Mus musculus Abr Active breakpoint cluster region-related protein (entries 1 to 163 of 327)

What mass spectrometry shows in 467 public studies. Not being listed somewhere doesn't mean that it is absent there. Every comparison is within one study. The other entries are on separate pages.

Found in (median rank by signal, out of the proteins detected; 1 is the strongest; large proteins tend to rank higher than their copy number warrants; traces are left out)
- glomerular endothelial cells: rank 320 of 4000 (1 study)
- N9 microglia: rank 500 of 6300 (1 study)
- nucleus pulposus: rank 450 of 4300 (1 study)
- thalamus: rank 670 of 8800 (1 study)
- prefrontal cortex: rank 600 of 5600 (4 studies, 410 to 720)
- ventral tegmental area: rank 460 of 3200 (1 study)
- spinal cord macrophages: rank 860 of 8400 (1 study)
- hippocampal graft (Homo sapiens with Mus musculus): rank 860 of 7600 (1 study)
- C2C12 cells: rank 780 of 6100 (2 studies, 410 to 1100)
- mesangial cells: rank 600 of 3500 (1 study)
- dentate gyrus granule cell layer: rank 640 of 3700 (1 study)
- hippocampus: rank 710 of 4100 (44 studies, middle half 610 to 1000)
- forebrain excitatory neurons: rank 760 of 4700 (1 study)
- midbrain: rank 800 of 5100 (1 study)
- hippocampal neurons: rank 1000 of 7300 (2 studies, 770 to 1300)
- mini-oocytes: rank 940 of 6000 (1 study)
- brain: rank 800 of 4400 (43 studies, middle half 610 to 1300)
- corpus callosum: rank 880 of 5100 (2 studies, 740 to 1000)
- hypothalamus: rank 780 of 3600 (8 studies, middle half 630 to 930)
- cerebral cortex: rank 900 of 4800 (14 studies, middle half 640 to 1200)
- mixed forebrain culture: rank 760 of 3300 (1 study)
- medial prefrontal cortex: rank 640 of 2400 (1 study)
- glomeruli: rank 1300 of 9700 (1 study)
- blood basophils: rank 810 of 3700 (1 study)
- full-grown oocytes: rank 750 of 3200 (2 studies, 520 to 990)
- cultured microglia: rank 1100 of 7000 (1 study)
- bone marrow-derived macrophages (Mus musculus with Mycobacterium avium): rank 630 of 2100 (1 study)
- dentate gyrus: rank 960 of 4700 (1 study)
- late 1-cell embryo: rank 1000 of 5200 (2 studies, 950 to 1100)
- synovial fluid cells: rank 810 of 3100 (1 study)
- hippocampal CA pyramidal cell layer: rank 890 of 3800 (1 study)
- peritoneal mast cells: rank 1000 of 4700 (1 study)
- MII oocytes: rank 1100 of 5200 (3 studies)
- striatum: rank 1100 of 5100 (9 studies, middle half 870 to 1600)
- forebrain: rank 1000 of 4700 (2 studies, 990 to 1100)
- late 2-cell embryo: rank 1100 of 5200 (2 studies, 1000 to 1200)
- cultured hippocampal neurons: rank 1000 of 4400 (1 study)
- lung neutrophils: rank 1000 of 4000 (2 studies, 910 to 1100)
- bone marrow-derived macrophages: rank 1000 of 4300 (12 studies, middle half 830 to 1300)
- muscle: rank 940 of 3500 (1 study)
- preosteoclasts: rank 1200 of 5600 (1 study)
- olfactory bulb: rank 1000 of 3600 (3 studies, 610 to 1400)
- BV-2 cells: rank 1300 of 6100 (4 studies, 1000 to 2100)
- bone marrow neutrophils: rank 1100 of 4000 (3 studies, 650 to 1500)
- cortical neurons (Mus musculus with West Nile virus): rank 1200 of 4800 (1 study)
- natural killer cells: rank 1100 of 4600 (2 studies, 1000 to 1200)
- hippocampal slice culture: rank 710 of 1800 (1 study)
- cortico-hippocampal neurons: rank 1100 of 3800 (1 study)
- astrocytes: rank 1500 of 6800 (2 studies, 1200 to 1800)
- cortical astrocytes: rank 1500 of 6500 (1 study)
- embryo head: rank 1600 of 7400 (1 study)
- cortex: rank 1200 of 4200 (3 studies, 720 to 1300)
- primary neurons: rank 1800 of 9200 (1 study)
- bone marrow-derived dendritic cells (Mus musculus with Murine coronavirus): rank 970 of 2600 (1 study)
- 4-cell embryo: rank 1200 of 3600 (2 studies, 1100 to 1200)
- oocytes: rank 1200 of 3600 (5 studies, 960 to 3200)
- NSC-34 cells: rank 1500 of 6300 (1 study)
- frontal cortex: rank 1400 of 5400 (2 studies, 1100 to 1700)
- brainstem: rank 1400 of 5000 (2 studies, 1200 to 1600)
- iKras PDAC cells: rank 1400 of 5100 (1 study)
- AML cells: rank 1500 of 5600 (1 study)
- γδT17 cells: rank 1600 of 6100 (1 study)
- nucleus accumbens: rank 870 of 1900 (3 studies, 600 to 970)
- colon epithelial cells: rank 1500 of 5800 (4 studies, 1100 to 2700)
- macrophages: rank 1500 of 5500 (2 studies, 1400 to 1600)
- splenic red pulp macrophages: rank 1600 of 6400 (1 study)
- bone marrow-derived dendritic cells: rank 1100 of 2900 (2 studies, 700 to 1500)
- RAW264.7 cells: rank 1500 of 5300 (3 studies, 1300 to 1900)
- IMG microglial cells: rank 1800 of 7700 (2 studies, 1600 to 2000)
- osteoclasts: rank 1200 of 3400 (1 study)
- spinal cord: rank 1200 of 3300 (5 studies, 970 to 1700)
- immortalized macrophages: rank 1500 of 4900 (1 study)
- cortical neurons: rank 1500 of 5200 (8 studies, middle half 1400 to 1600)
- Hoxb8-derived macrophages: rank 1500 of 5100 (2 studies, 1300 to 1700)
- podocytes: rank 1600 of 5500 (2 studies, 520 to 2600)
- RAW264.7 cells (Mus musculus with Streptococcus suis): rank 1100 of 2800 (1 study)
- pancreatic cancer cells: rank 1800 of 7100 (1 study)
- motor cortex: rank 990 of 2100 (1 study)
- gastric epithelial cells: rank 1500 of 4400 (1 study)
- kidney glomerulus: rank 2100 of 8800 (1 study)
- 1-cell embryo: rank 1100 of 2500 (1 study)
- embryo: rank 1700 of 5400 (2 studies, 1000 to 2300)
- Hoxb8-derived neutrophils: rank 1500 of 3900 (1 study)
- 8-cell embryo: rank 1500 of 3900 (2 studies, 1400 to 1600)
- lymph node T cells: rank 2000 of 7000 (1 study)
- intestinal crypts: rank 1500 of 3800 (2 studies, 1400 to 1500)
- small intestine: rank 1900 of 6000 (2 studies, 1600 to 2200)
- spermatogonia: rank 1900 of 5900 (2 studies, 1400 to 2400)
- neuroblastoma tumor: rank 2300 of 8200 (2 studies, 1800 to 2700)
- peripheral nerve: rank 1400 of 2900 (1 study)
- colon epithelium (Mus musculus with Citrobacter rodentium): rank 2000 of 6300 (1 study)
- inhibitory forebrain neurons: rank 1500 of 3800 (1 study)
- distal colon: rank 2000 of 6000 (1 study)
- 2-cell embryo: rank 1200 of 2200 (1 study)
- bone marrow inflammatory monocytes: rank 2100 of 6700 (1 study)
- cerebellum: rank 2000 of 5700 (8 studies, middle half 1600 to 2500)
- CGR8 cells: rank 2100 of 6000 (1 study)
- dorsal root ganglion: rank 2400 of 7900 (3 studies, 2200 to 2700)
- proximal colon: rank 2100 of 5900 (1 study)
- mast cells: rank 2200 of 6600 (1 study)
- ileum: rank 2100 of 6100 (1 study)
- liver-recruited macrophages: rank 1900 of 4600 (1 study)
- peritoneal macrophages: rank 2300 of 6800 (1 study)
- thoracic aorta: rank 2500 of 7900 (1 study)
- naive CD8+ T cells: rank 1900 of 4700 (2 studies, 1700 to 2100)
- circle of Willis: rank 1700 of 4000 (1 study)
- heart left ventricle: rank 2000 of 5100 (2 studies, 1800 to 2200)
- muscle stem cells: rank 2200 of 5900 (2 studies, 1400 to 3000)
- Paneth cells: rank 2000 of 4600 (1 study)
- blood myeloid cells: rank 2300 of 6000 (1 study)
- cytotoxic T cells: rank 2400 of 6600 (5 studies, 1600 to 3000)
- large intestine: rank 2500 of 7300 (1 study)
- Paneth cells (Mus musculus with Salmonella enterica): rank 2000 of 4600 (1 study)
- paw skin: rank 2500 of 6900 (2 studies, 2300 to 2600)
- ML-1 cells: rank 2500 of 7000 (1 study)
- diaphragm: rank 2400 of 6100 (1 study)
- pancreatic islets: rank 2600 of 7200 (4 studies, 1300 to 3400)
- blood progenitor cells: rank 2800 of 8300 (1 study)
- bone marrow: rank 2400 of 6200 (3 studies, 1500 to 2500)
- spleen: rank 2500 of 6600 (9 studies, middle half 2100 to 2800)
- KP-1 cells: rank 1900 of 3600 (1 study)
- right atrium: rank 2300 of 5500 (2 studies, 1700 to 2900)
- CD8+ T cells: rank 2500 of 6600 (9 studies, middle half 2000 to 2700)
- posterior presomitic mesoderm: rank 2700 of 7400 (1 study)
- lung adenocarcinoma cells: rank 2400 of 5500 (1 study)
- neural retina: rank 2500 of 6200 (2 studies, 1900 to 3100)
- bone marrow monocytes: rank 2000 of 4100 (1 study)
- immortalized bone marrow-derived macrophages: rank 2200 of 4800 (4 studies, 1400 to 2400)
- E0771 cells: rank 2500 of 6000 (1 study)
- aorta: rank 2100 of 4400 (3 studies, 1300 to 3100)
- head: rank 2400 of 5800 (1 study)
- sciatic nerve: rank 2400 of 5500 (6 studies, 1200 to 3000)
- cortical GFP-negative cells: rank 2000 of 3900 (2 studies, 1100 to 2900)
- brain endothelial cells: rank 2300 of 4900 (4 studies, 1400 to 2700)
- peritoneal exudate cells: rank 2300 of 4700 (1 study)
- KPK cells: rank 2000 of 3700 (1 study)
- C2C12 myotubes: rank 2100 of 3800 (3 studies, 1900 to 2200)
- liver: rank 3000 of 7800 (7 studies, 2000 to 5900)
- B16-F10 cells: rank 2900 of 7400 (1 study)
- hematopoietic progenitor cells: rank 2800 of 6600 (1 study)
- T cells: rank 2700 of 6100 (3 studies, 1500 to 3300)
- alveolar type 2 cells: rank 2100 of 3700 (1 study)
- colon: rank 2700 of 6100 (6 studies, 1600 to 4800)
- lung tumor: rank 2400 of 5000 (2 studies, 1600 to 3300)
- heart: rank 2500 of 5300 (6 studies, 1500 to 4300)
- left atrium: rank 2500 of 5300 (2 studies, 2100 to 2900)
- thymus: rank 3100 of 7900 (2 studies, 3000 to 3200)
- colon (Mus musculus with Citrobacter rodentium): rank 2400 of 4700 (1 study)
- stomach: rank 3100 of 7700 (3 studies, 3000 to 3700)
- spleen T cells: rank 2000 of 3300 (1 study)
- microglia: rank 2600 of 5600 (10 studies, middle half 1800 to 2800)
- activated CD4+ T cells: rank 2400 of 4600 (2 studies, 1900 to 2900)
- anterior presomitic mesoderm: rank 3100 of 7500 (1 study)
- jejunum: rank 3200 of 7600 (2 studies, 2600 to 3700)
- embryonic stem cells: rank 2700 of 5300 (13 studies, middle half 2300 to 3100)
- Hoxb8 progenitor cells: rank 2600 of 4800 (1 study)
- retina: rank 2700 of 5400 (6 studies, 1600 to 4700)
- glomerulus: rank 2700 of 5100 (2 studies, 2400 to 3000)
- CD4+ T cells: rank 3200 of 7100 (7 studies, 1600 to 3900)
- tenocytes: rank 3000 of 6200 (1 study)
- Hepa 1-6 cells: rank 3300 of 7800 (1 study)
- cancer-associated fibroblasts: rank 2800 of 5500 (1 study)
- somites: rank 3400 of 7500 (1 study)